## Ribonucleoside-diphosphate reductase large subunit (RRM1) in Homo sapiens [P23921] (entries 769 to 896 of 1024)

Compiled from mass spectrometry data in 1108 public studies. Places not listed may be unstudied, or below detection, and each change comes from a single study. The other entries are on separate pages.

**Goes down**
  differentiated polarized monolayers of human ARPE-19 cells; LPS (24 h) vs untreated: 1.5-fold (n=3)
  human ASC/TERT1 adipose-derived mesenchymal stem cells carrying an empty vector; osteogenic induction for 14 days vs growth medium (day 0), mock control cells: 2.3-fold (n=3)
  human ASC/TERT1 adipose-derived mesenchymal stem cells carrying a control shRNA vector; osteogenic induction for 14 days vs growth medium (day 0), control shRNA cells: 2-fold (n=3)
  human BT474 breast cancer cells; 20 µM E2 vs untreated: 1.5-fold (n=4)
  human Calu-3 lung adenocarcinoma cells; ancestral SARS-CoV-2 (7 days) vs UV-inactivated ancestral virus: 1.6-fold (n=3)
  human Calu-3 lung adenocarcinoma cells; ancestral SARS-CoV-2 (7 days) vs not infected: 1.5-fold (n=3)
  human Calu-3 lung adenocarcinoma cells; alpha variant SARS-CoV-2 (7 days) vs not infected: 1.5-fold (n=3)
  human CD4+ T cells infected in vitro with wild-type HIV-1; tazemetostat vs DMSO, wild-type HIV-1 infection: 2.3-fold (n=6)
  differentiated epithelial cells of human colon organoids grown in vitro vs stem cells of human colon organoids grown in vitro; differentiated cells vs stem cells: 2.1-fold (n=3)
  cortical neurons differentiated from human induced pluripotent stem cells vs neural progenitor cells differentiated from human induced pluripotent stem cells; neurons vs neural progenitor cells: 4.1-fold (n=6)
  10-week cortical organoids differentiated from human induced pluripotent stem cells vs human induced pluripotent stem cells (UCLiOO017-A-1 line); cortical organoids (IDMA medium) vs undifferentiated iPSCs: 2.9-fold (n=3)
  10-week cortical organoids differentiated from human induced pluripotent stem cells vs human induced pluripotent stem cells (UCLiOO017-A-1 line); cortical organoids (BrainPhys medium) vs undifferentiated iPSCs: 5-fold (n=3)
  CT5-3hTERT cancer-associated fibroblast spheroids; omipalisib vs DMSO: 1.8-fold (n=3)
  cultured human cells; covalent PIN1 inhibitor CL71 vs DMSO: 1.3-fold (n=2)
  cultured human cells; FBL knockdown vs scrambled control, 48 h: 1.7-fold (n=3)
  cultured human cells; FBL knockdown vs scrambled control, 96 h: 2.3-fold (n=3)
  cultured human cells; STM METTL3 inhibitor vs DMSO: 1.3-fold (n=4)
  human neocortex-derived neuroepithelial stem cell cultures; 30 days of differentiation vs undifferentiated stem cells: 7.7-fold (n=3)
  human neocortex-derived neuroepithelial stem cell cultures; 60 days of differentiation vs undifferentiated stem cells: 14-fold (n=3)
  human neocortex-derived neuroepithelial stem cell cultures; 90 days of differentiation vs undifferentiated stem cells: 16-fold (n=3)
  human neocortex-derived neuroepithelial stem cell cultures; 120 days of differentiation vs undifferentiated stem cells: 12-fold (n=2)
  conditioned medium of human DiFi colorectal cancer cells; 3D bioreactor vs 2D plate culture, exomeres: 3.7-fold (n=3)
  conditioned medium of human DiFi colorectal cancer cells; 3D bioreactor vs 2D plate culture, supermeres: 6.9-fold (n=3)
  embryoid bodies differentiated from human HS980 embryonic stem cells vs human HS980 embryonic stem cells; embryoid body differentiation vs undifferentiated stem cells: 1.3-fold (n=3)
  FACS-sorted erythroid cells from in vitro differentiation of human CD34+ hematopoietic stem and progenitor cells; orthochromatic stage vs polychromatophilic stage: 2.6-fold (n=4)
  human EW-22 Ewing sarcoma cells with doxycycline-inducible EWSR1-FLI1 shRNA; doxycycline-induced EWSR1-FLI1 knockdown vs untreated: 2.4-fold (n=3)
  human foreskin fibroblasts (HFF); 10 uM niclosamide vs DMSO: 2.2-fold (n=3, technical repeats)
  human gingival fibroblasts cultured in vitro; HSV-1 infection 36 h vs 0 h: 2.7-fold (n=3)
  human gingival fibroblasts cultured in vitro; HSV-1 infection 48 h vs 0 h: 3.1-fold (n=3)
  human gingival fibroblasts cultured in vitro; HSV-1 infection 72 h vs 0 h: 3.9-fold (n=3)
  patient-derived GNS166 glioma stem cells; 5 µM DDI199 (48 h) vs untreated: 2-fold (n=3)
  patient-derived GNS166 glioma stem cells cultured as adherent neural stem cell cultures; 5 µM FRB44 vs untreated: 2.1-fold (n=4)
  patient-derived GNS166 glioma stem cells cultured as adherent neural stem cell cultures; 5 µM FRB56 vs untreated: 2.5-fold (n=4)
  human HCC827 lung adenocarcinoma cells; gefitinib-resistant HCC827/GR vs parental HCC827: 3-fold (n=3)
  human HCCLM3 hepatocellular carcinoma cells; TGFB1 (10 ng/mL, 48 h) vs untreated: 2-fold (n=3)
  human HCT116 colorectal cancer cells; BRG1 knockout after 8 months vs early time point: 1.5-fold (n=2)
  human HCT116 colorectal cancer cells; miR-195-5p mimic vs negative control mimic: 1.7-fold (n=3)
  human HCT116 colorectal cancer cells; miR-497-5p mimic vs negative control mimic: 1.8-fold (n=3)
  human HEK293 cells; MRPS27 knockout vs wild type: 2.2-fold (n=4)
  human HEK293 cells; cycloheximide (100 µg/ml, 24 h) vs DMSO: 1.3-fold (n=3)
  human HEK293 wild-type cells; hypoxia (1% O2, 1 week) vs normoxia (21% O2): 2.6-fold (n=3)
  human HEK cells with inducible His-tagged SPG7; doxycycline-induced SPG7 E409Q vs uninduced (DMSO): 1.7-fold (n=5)
  human HEK293T cells; DMAC1 knockout vs wild type: 2.5-fold (n=3)
  human HEK293T cells; NDUFS6 knockout vs wild type: 1.5-fold (n=3)
  human HEK293T cells; TIMMDC1 knockout vs wild type: 1.9-fold (n=3)
  CD34-positive hematopoietic stem cells from mobilized peripheral blood of healthy donors, expanded in vitro; 14 days on 3D PDMS scaffolds vs day 0: 1.5-fold (n=4)
  human induced pluripotent stem cells undergoing hepatogenic differentiation; day 12 of hepatogenic differentiation vs day 0 undifferentiated: 5.6-fold (n=4)
  human induced pluripotent stem cells undergoing hepatogenic differentiation; day 12 of HC3X differentiation vs day 0 undifferentiated: 9.5-fold (n=4)
  human induced pluripotent stem cells undergoing hepatogenic differentiation; day 20 of HC3X differentiation vs day 0 undifferentiated: 4.3-fold (n=4)
  human embryonic stem cell-derived skeletal muscle myotubes (GENEA016 line) differentiated in culture; testosterone, follistatin and myokine cocktail combined vs untreated: 1.6-fold (n=3)
  human HL-60 clone 15 cells; sodium butyrate (0.5 mM, 5 days) vs undifferentiated: 1.7-fold (n=4)
  human HL-60 clone 15 cells; sodium butyrate plus IL-5 (5 days) vs undifferentiated: 1.7-fold (n=4)
  human HMC3 microglial cells; narciclasine (24 h) vs DMSO: 1.6-fold (n=3)
  human HMC3 microglial cells; Torin2 (24 h) vs DMSO: 1.6-fold (n=3)
  human HT-1080 cells; PSTK knockout vs wild type: 2-fold (n=5)
  human HT-1080 cells; PSTK knockout vs wild type, both treated with BSO: 2.5-fold (n=5)
  human HT29 colorectal cancer cells; PHD2 and GSTP1 double knockout vs control: 3.4-fold (n=3)
  human HT-29 colorectal adenocarcinoma cells; 50 µM mitragynine (24 h) vs DMSO vehicle: 2.1-fold (n=5)
  human hTERT RPE-1 retinal pigment epithelial cells; ionizing radiation-induced senescence vs proliferating cells: 5.5-fold (n=4)
  human imBMEP-A immortalized bone marrow erythroid progenitor cells; day 7 vs day 0 of differentiation: 55-fold (n=8)
  NP-40-insoluble fraction of human IMR90 lung fibroblasts; replicative senescent vs proliferative: 1.6-fold (n=4)
  NP-40-insoluble fraction of human IMR90 lung fibroblasts; replicative senescent vs proliferative, both ATP-supplemented: 1.7-fold (n=4)
  NP-40-soluble fraction of human IMR90 lung fibroblasts; replicative senescent vs proliferative: 1.6-fold (n=4)
  NP-40-soluble fraction of human IMR90 lung fibroblasts; replicative senescent vs proliferative, both ATP-supplemented: 1.6-fold (n=4)
  total lysate of human IMR90 lung fibroblasts; replicative senescent vs proliferative: 1.6-fold (n=4)
  proliferative early-passage human IMR90 lung fibroblasts; Inflachromene (5 days) vs untreated: 3.4-fold (n=3)
  proliferative early-passage human IMR90 lung fibroblasts; serum starvation (0.01% FBS, 1 day) vs complete medium: 3-fold (n=3)
  proliferative early-passage human IMR90 lung fibroblasts; hydrogen peroxide (2 h, lysed 24 h later) vs untreated: 1.5-fold (n=3)
  induced hepatocytes differentiated from human iPSCs in culture vs human induced pluripotent stem cells; induced hepatocytes vs iPSCs, both control: 3.3-fold (n=5)
  human hiPSC-derived Ngn2-induced neurons vs human hiPSCs; Ngn2-induced neurons (18 days) vs hiPSCs: 3.7-fold (n=2)
  H9 human embryonic stem cells differentiating into induced neurons by NGN2 induction; day 4 vs day 0 of neuronal differentiation: 1.4-fold (n=2)
  H9 human embryonic stem cells differentiating into induced neurons by NGN2 induction; day 8 vs day 0 of neuronal differentiation: 1.8-fold (n=2)
  H9 human embryonic stem cells differentiating into induced neurons by NGN2 induction; day 10 vs day 0 of neuronal differentiation: 1.8-fold (n=2)
  H9 human embryonic stem cells differentiating into induced neurons by NGN2 induction; day 12 vs day 0 of neuronal differentiation: 2.1-fold (n=2)
  human iPSC-derived NGN2-induced glial-free excitatory neurons (igNeurons) differentiated from iPSCs; 9 days of differentiation vs undifferentiated iPSCs: 6.6-fold (n=3)
  human iPSC-derived NGN2-induced glial-free excitatory neurons (igNeurons) differentiated from iPSCs; day 15 vs day 9 of differentiation: 2.1-fold (n=3)
  human iPSC-derived NGN2-induced glial-free excitatory neurons (igNeurons) differentiated from iPSCs; day 40 neurons vs undifferentiated iPSCs: 15-fold (n=3)
  human iPSC-derived cells carrying doxycycline-inducible NGN2, cultured feeder-free; day 7 of neuronal induction vs undifferentiated iPSCs: 3.8-fold (n=3)
  human iPSC-derived cells carrying doxycycline-inducible NGN2, cultured feeder-free; day 14 of neuronal induction vs undifferentiated iPSCs: 2.6-fold (n=3)
  human iPSC-derived cardiomyocytes; day 60 vs day 5 of maturation, wild type: 2.7-fold (n=3)
  human iPSC-derived cardiomyocytes; day 60 vs day 5 of maturation, cTnC D65A mutant: 2-fold (n=3)
  human iPSC-derived endothelial cells vs human induced pluripotent stem cells; iPSC-derived endothelial cells (day 21) vs undifferentiated iPSCs: 3.1-fold (n=3)
  human induced pluripotent stem cells differentiated into keratinocytes in culture; day 17 of differentiation vs day 0: 2.9-fold (n=5)
  human KOLF2.1J iPSCs differentiated into neurons in culture; day 7 of neuronal differentiation vs undifferentiated iPSCs: 4-fold (n=5)
  human KOLF2.1J iPSCs differentiated into neurons in culture; day 10 of neuronal differentiation vs undifferentiated iPSCs: 4.4-fold (n=5)
  human KOLF2.1J iPSCs differentiated into neurons in culture; day 14 of neuronal differentiation vs undifferentiated iPSCs: 5-fold (n=5)
  human KOLF2.1J iPSCs differentiated into neurons in culture; day 21 of neuronal differentiation vs undifferentiated iPSCs: 4.7-fold (n=5)
  human KOLF2.1J iPSCs differentiated into neurons in culture; day 28 of neuronal differentiation vs undifferentiated iPSCs: 6.2-fold (n=5)
  human NGN3-inducible iPSC-derived neurons (NGN3m line) differentiated in culture; day 5 vs day 0 of doxycycline-induced NGN3 differentiation: 2.1-fold (n=3)
  human NGN3-inducible iPSC-derived neurons (NGN3m line) differentiated in culture; day 5 vs day 3 of doxycycline-induced NGN3 differentiation: 1.9-fold (n=3)
  human Ff-I01 iPSCs differentiated into hepatocyte-like cells in 2D culture; day 4 of differentiation vs day 0 iPSCs: 3.1-fold (n=2)
  human Ff-I01 iPSCs differentiated into hepatocyte-like cells in 2D culture; day 7 of differentiation vs day 0 iPSCs: 6.1-fold (n=3)
  human Ff-I01 iPSCs differentiated into hepatocyte-like cells in 2D culture; day 9 of differentiation vs day 0 iPSCs: 4.4-fold (n=3)
  human Ff-I01 iPSCs differentiated into hepatocyte-like cells in 2D culture; day 11 of differentiation vs day 0 iPSCs: 5.1-fold (n=3); this study has 3 more such comparisons
  human jejunal enteroids derived from adult stem cells; basal-out suspension culture vs Matrigel culture, both in differentiation medium for 6 days: 2.1-fold (n=4)
  human jejunal enteroids derived from adult stem cells; apical-out suspension culture vs Matrigel culture, both in differentiation medium for 6 days: 49-fold (n=4)
  human JeKo-1 mantle cell lymphoma cells with CRISPR activation; CTL019 CAR-T cells (3 days) vs no CAR-T cells, non-targeting control: 8.1-fold (n=3)
  human K029A melanoma cells; pitavastatin (24 h) vs DMSO, in BRAF-inhibitor resistant cells: 1.4-fold (n=3)
  human K562 cells with SNORD127 gene inactivated; PMA vs untreated, in SNORD127-inactivated cells: 2.3-fold (n=3)
  human K562 cells with SNORD98 gene inactivated; PMA vs untreated, in SNORD98-inactivated cells: 2-fold (n=4)
  human K562 cells with SNORD91A gene inactivated; PMA vs untreated, in SNORD91A-inactivated cells: 2.3-fold (n=4)
  human KGN granulosa tumor cells; 50 µM forskolin (24 h) vs ethanol solvent control: 1.9-fold (n=3)
  immortalized human KM155C25 skeletal muscle satellite cells; differentiation day 1 (24 h) vs proliferating myoblasts (day -1): 1.3-fold (n=3)
  immortalized human KM155C25 skeletal muscle satellite cells; differentiation day 2 (48 h) vs proliferating myoblasts (day -1): 1.8-fold (n=3)
  immortalized human KM155C25 skeletal muscle satellite cells; differentiation day 3 (72 h) vs proliferating myoblasts (day -1): 2.4-fold (n=3)
  immortalized human KM155C25 skeletal muscle satellite cells; differentiation day 4 (96 h) vs proliferating myoblasts (day -1): 2.7-fold (n=3)
  human LNCaP cells grown in charcoal-stripped serum medium; 10 nM R1881 vs ethanol vehicle: 2.6-fold (n=3)
  human LNCaP cells; compound T (48 h) vs DMSO: 1.9-fold (n=3)
  human LUHMES cells differentiated towards neurons in culture; day 15 of differentiation vs day 0, wild type: 4.7-fold (n=3)
  human MCF10A cells; TGF-β1 (10 days) vs untreated: 1.4-fold (n=2)
  human MCF7 breast cancer cells; STARD7 shRNA knockdown vs control shRNA: 1.8-fold (n=3)
  human MD55A3 melanoma cells; IFNγ (250 U/ml, 48 h) vs untreated: 6.7-fold (n=2)
  human MDA-MB-231 breast cancer cells; NEDD4 siRNA knockdown vs control siRNA: 1.3-fold (n=3)
  human MDA-MB-231 breast cancer cells; palbociclib (7 days) vs DMSO, in serum-containing medium: 3.8-fold (n=2)
  human MDA-MB-231 breast cancer cells; palbociclib (7 days) vs DMSO, serum-free medium for the last 24 h: 3.8-fold (n=3)
  serum-free culture medium of human MDA-MB-231 breast cancer cells; palbociclib (7 days) vs DMSO: 3.1-fold (n=3)
  human MDA-MB-231 triple-negative breast cancer cells; radioresistant vs parental (radiosensitive): 2-fold (n=3)
  human MHH-ES-1 Ewing sarcoma cells with doxycycline-inducible EWSR1-FLI1 shRNA; doxycycline-induced EWSR1-FLI1 knockdown vs untreated: 2.3-fold (n=3)
  human MIA PaCa-2 pancreatic cancer cells; JPH203 vs untreated: 1.4-fold (n=3)
  human MM.1S multiple myeloma cells; palbociclib (24 h) vs DMSO: 3.1-fold (n=2)
  human MM.1S multiple myeloma cells; YKL-06-102 (24 h) vs DMSO: 2.5-fold (n=2)
  human MM1.S multiple myeloma cells; dexamethasone vs solvent control: 1.5-fold (n=4)
  human MM1.S multiple myeloma cells; dexamethasone plus spironolactone 10 µM vs solvent control: 2-fold (n=4)
  human MOLM-14 acute myeloid leukemia cells; 100 nM crenolanib vs DMSO control: 1.8-fold (n=3)
  human MOLM-14 acute myeloid leukemia cells; crenolanib plus HPI-1 combination vs DMSO control: 2.3-fold (n=3)
  extracellular vesicles secreted by human MOLM-14 acute myeloid leukemia cells; 100 nM crenolanib vs DMSO control: 1.4-fold (n=3)
  extracellular vesicles secreted by human MOLM-14 acute myeloid leukemia cells; 10 nM crenolanib plus 50 nM HPI-1 vs DMSO control: 1.3-fold (n=3)
  human MP41 uveal melanoma cells expressing Cas9 with a doxycycline-inducible CDS2 sgRNA; doxycycline-induced CDS2 knockout vs DMSO vehicle: 1.3-fold (n=3)